## Ehbp1l1 – EH domain binding protein 1-like 1, Rattus norvegicus

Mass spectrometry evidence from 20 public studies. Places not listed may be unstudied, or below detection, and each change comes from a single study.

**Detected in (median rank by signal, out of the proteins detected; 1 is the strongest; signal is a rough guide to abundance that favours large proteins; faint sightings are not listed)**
• bone marrow mesenchymal stromal cells [#980 of 7300 (1 study)]
• right atrium [#1100 of 5700 (1 study)]
• left atrium [#1100 of 5600 (1 study)]
• blood [#610 of 1400 (1 study)]
• left ventricle [#1200 of 5400 (1 study)]
• right ventricle [#1400 of 5300 (1 study)]
• cardiomyocytes [#1300 of 4000 (3 studies, 920 to 2600)]
• heart left ventricle [#1300 of 3600 (2 studies, 620 to 2000)]
• cardiac fibroblasts [#1200 of 2800 (1 study)]
• skeletal muscle [#1400 of 3400 (1 study)]
• NR8383 cells [#2300 of 6000 (1 study)]
• heart [#2000 of 4500 (6 studies, 630 to 2900)]
• atrial cardiomyocytes [#2200 of 4400 (1 study)]
• primitive heart tube [#2900 of 7100 (1 study)]

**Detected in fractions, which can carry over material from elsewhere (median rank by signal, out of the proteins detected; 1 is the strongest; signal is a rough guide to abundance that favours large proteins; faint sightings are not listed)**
• L6 myoblasts, membranes [#810 of 6200 (1 study)]

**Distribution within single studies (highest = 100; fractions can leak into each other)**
• skeletal muscle 100, lung 25, testis 23, kidney 8

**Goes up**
• 1 day of differentiation vs undifferentiated myoblasts, in membrane-enriched fraction of rat L6 myoblast cell line differentiated into myotubes: 1.7× (n=3)
• 3 days of differentiation vs undifferentiated myoblasts, in membrane-enriched fraction of rat L6 myoblast cell line differentiated into myotubes: 3.2× (n=3)
• 7-day myotubes vs undifferentiated myoblasts, in membrane-enriched fraction of rat L6 myoblast cell line differentiated into myotubes: 3.2× (n=3)

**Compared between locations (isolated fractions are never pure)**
• leg muscle vs kidney, in Rattus norvegicus: 13× higher (n=4)

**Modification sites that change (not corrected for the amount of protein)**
• S1322 phosphorylation (A0A0G2K6R8): DNP vs untreated, in differentiated rat L6 myotubes: 5.4× higher (n=4)
• S1322 phosphorylation (A0A0G2K6R8): aripiprazole vs untreated, in differentiated rat L6 myotubes: 2.7× higher (n=4)
• S1322 phosphorylation (A0A0G2K6R8): thapsigargin vs untreated, in differentiated rat L6 myotubes: 2.8× higher (n=4)
• S1322 phosphorylation (A0A0G2K6R8): hyperosmotic stress vs untreated, in differentiated rat L6 myotubes: 4.4× higher (n=3)
• S1363 phosphorylation (A0A0G2K6R8): berberine vs untreated, in differentiated rat L6 myotubes: 4.1× higher (n=4)
• S1363 phosphorylation (A0A0G2K6R8): DNP vs untreated, in differentiated rat L6 myotubes: 14× higher (n=4)
• S1363 phosphorylation (A0A0G2K6R8): aripiprazole vs untreated, in differentiated rat L6 myotubes: 5.3× higher (n=4)
• S1363 phosphorylation (A0A0G2K6R8): AICAR and A-769662 vs untreated, in differentiated rat L6 myotubes: 2.5× higher (n=3); this study has 2 more such comparisons
• S1370 phosphorylation (A0A0G2K6R8): thapsigargin vs untreated, in differentiated rat L6 myotubes: quantified only in thapsigargin (n=4)
• S1372 phosphorylation (A0A0G2K6R8): thapsigargin vs untreated, in differentiated rat L6 myotubes: 22× higher (n=4)
• S1372 phosphorylation (A0A0G2K6R8): heat stress vs untreated, in differentiated rat L6 myotubes: 2.8× higher (n=4)
• S1372 phosphorylation (A0A0G2K6R8): hyperosmotic stress vs untreated, in differentiated rat L6 myotubes: 3.6× higher (n=3)
• S1427 phosphorylation (A0A0G2K6R8): hyperosmotic stress vs untreated, in differentiated rat L6 myotubes: 2× higher (n=3)
• S1443 phosphorylation (A0A0G2K6R8): DNP vs untreated, in differentiated rat L6 myotubes: 3.6× higher (n=4)
• S1443 phosphorylation (A0A0G2K6R8): aripiprazole vs untreated, in differentiated rat L6 myotubes: 2.1× higher (n=4)
• S1443 phosphorylation (A0A0G2K6R8): TPA vs untreated, in differentiated rat L6 myotubes: 3.7× higher (n=3)
• S1443 phosphorylation (A0A0G2K6R8): hyperosmotic stress vs untreated, in differentiated rat L6 myotubes: 6.8× higher (n=3)
• S191 phosphorylation (A0A0G2K6R8): hyperosmotic stress vs untreated, in differentiated rat L6 myotubes: 2.1× lower (n=3)
• S402 phosphorylation (A0A0G2K6R8): DNP vs untreated, in differentiated rat L6 myotubes: 2.9× higher (n=4)
• S402 phosphorylation (A0A0G2K6R8): TPA vs untreated, in differentiated rat L6 myotubes: 10× higher (n=3)
• S402 phosphorylation (A0A0G2K6R8): hyperosmotic stress vs untreated, in differentiated rat L6 myotubes: 4.9× higher (n=3)
• S601 and/or S606 phosphorylation (A0A0G2K6R8): thapsigargin vs untreated, in differentiated rat L6 myotubes: quantified only in thapsigargin (n=4)
• S893 phosphorylation (A0A0G2K6R8): DNP vs untreated, in differentiated rat L6 myotubes: 6.5× higher (n=4)
• S893 phosphorylation (A0A0G2K6R8): aripiprazole vs untreated, in differentiated rat L6 myotubes: 3× higher (n=4)
• S893 phosphorylation (A0A0G2K6R8): hyperosmotic stress vs untreated, in differentiated rat L6 myotubes: 1.8× lower (n=3)
• S934 phosphorylation (A0A0G2K6R8): aripiprazole vs untreated, in differentiated rat L6 myotubes: 2.8× lower (n=4)
• T1366 phosphorylation (A0A0G2K6R8): thapsigargin vs untreated, in differentiated rat L6 myotubes: 5.2× higher (n=4)